Ostf1, Osteoclast-stimulating factor 1, Rattus norvegicus [Q6P686]

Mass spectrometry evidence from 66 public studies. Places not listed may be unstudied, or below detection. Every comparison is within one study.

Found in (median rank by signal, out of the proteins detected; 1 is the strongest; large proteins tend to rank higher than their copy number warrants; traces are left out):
- NR8383 cells; rank 350 of 3700 (2 studies, 310 to 380)
- spleen; rank 470 of 2600 (1 study)
- lung; rank 690 of 5100 (3 studies, 480 to 1200)
- NR8383 macrophages; rank 380 of 1300 (1 study)
- trigeminal ganglion; rank 820 of 4800 (1 study)
- RCS cells; rank 720 of 3400 (1 study)
- oligodendrocyte precursor cells; rank 750 of 3400 (1 study)
- PC12 cells; rank 880 of 3600 (3 studies, 620 to 960)
- thymus; rank 930 of 3800 (1 study)
- glomerulus; rank 1200 of 6200 (1 study)
- astrocytes; rank 990 of 3700 (1 study)
- kidney; rank 1100 of 4000 (6 studies, 1000 to 1200)
- cardiac fibroblasts; rank 970 of 2800 (1 study)
- spinal cord; rank 1400 of 5500 (4 studies, 1100 to 1600)
- submandibular gland; rank 1300 of 4700 (1 study)
- cultured neuronal cells; rank 1600 of 6300 (1 study)
- cerebellar white matter; rank 1400 of 4900 (1 study)
- cardiomyocytes; rank 1300 of 4000 (3 studies, 1200 to 3200)
- skeletal muscle; rank 1100 of 2600 (2 studies)
- colon; rank 990 of 1800 (1 study)
- kidney tubules; rank 1800 of 5900 (1 study)
- liver; rank 1400 of 3400 (11 studies, middle half 1100 to 1600)
- muscle; rank 970 of 1400 (1 study)
- bone marrow mesenchymal stromal cells; rank 2300 of 7300 (1 study)
- INS-1 832/13 cells; rank 1600 of 3200 (1 study)
- prostate; rank 1700 of 3900 (1 study)
- cerebral cortex; rank 1800 of 3900 (1 study)
- neurointermediate lobe of pituitary; rank 2400 of 7400 (2 studies, 1800 to 3100)
- heart; rank 1800 of 4100 (10 studies, middle half 1400 to 2700)
- left ventricle; rank 2200 of 5400 (1 study)
- INS-1E cells; rank 3000 of 10000 (1 study)
- INS-1 cells; rank 2200 of 5000 (1 study)
- right atrium; rank 2400 of 5700 (1 study)
- heart ventricle; rank 1500 of 2100 (1 study)
- left atrium; rank 2400 of 5600 (1 study)
- right ventricle; rank 2300 of 5300 (1 study)
- frontal cortex; rank 2700 of 6700 (1 study)
- brain; rank 1900 of 3200 (6 studies, 1300 to 2300)
- cerebellum molecular layer; rank 2500 of 5100 (1 study)
- testis; rank 2000 of 2900 (3 studies, 1900 to 2700)
- heart left ventricle; rank 2500 of 3900 (1 study)
- hippocampus; rank 2700 of 4800 (5 studies, 2100 to 4000)
- lateral septum; rank 2600 of 3800 (1 study)
- atrial cardiomyocytes; rank 2800 of 4400 (1 study)
- primitive heart tube; rank 4500 of 7100 (1 study)
- heart primordium; rank 4500 of 7200 (1 study)

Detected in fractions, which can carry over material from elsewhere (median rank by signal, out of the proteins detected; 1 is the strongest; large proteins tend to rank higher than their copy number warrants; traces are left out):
- NR8383 macrophages, culture medium; rank 130 of 540 (1 study)
- NR8383 cells, culture medium; rank 120 of 450 (1 study)
- INS-1E cells, cytoplasm; rank 1200 of 6800 (1 study)

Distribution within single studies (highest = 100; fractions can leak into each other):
- spleen 100, lung 67, kidney 30, skeletal muscle 29, down to testis 10
- lung 100, kidney 51, skeletal muscle 35, testis 11
- fractions of INS-1E cells: cytoplasm 100, whole 30, nucleus 2, membranes 1

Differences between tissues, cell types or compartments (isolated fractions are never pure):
- cardiac fibroblasts vs cardiomyocytes — Rattus norvegicus — 1.7x higher (n=3)
- cytoplasm vs total lysate — Rattus norvegicus INS-1E cells — 2.6x higher (n=3)
- membrane fraction vs total lysate — Rattus norvegicus INS-1E cells — 29x lower (n=3)
- nucleus vs total lysate — Rattus norvegicus INS-1E cells — 6.8x lower (n=3)
- lung vs kidney — Rattus norvegicus — 1.8x higher (n=4)
- testis vs liver, both fresh frozen — Rattus norvegicus — 2.1x lower (n=4)
- testis vs kidney — Rattus norvegicus — 4.4x lower (n=4)